Title: Mus musculus Mirror-image polydactyly gene 1 protein homolog (Mipol1)

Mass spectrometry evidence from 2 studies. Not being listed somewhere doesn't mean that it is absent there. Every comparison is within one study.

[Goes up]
DSS colitis day 80 vs healthy — decellularized extracellular matrix of colon from mice — quantified only in DSS day 80 (n=5)

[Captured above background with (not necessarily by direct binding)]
KLF5 antibody pull-down vs IgG control — anti-KLF5 and control IgG immunoprecipitations from mouse E14 embryonic stem cells — quantified only in ESC KLF5 (n=3)
KLF5 antibody pull-down vs IgG control — anti-KLF5 and control IgG immunoprecipitations from mouse trophoblast stem cells — quantified only in TSC KLF5 (n=3)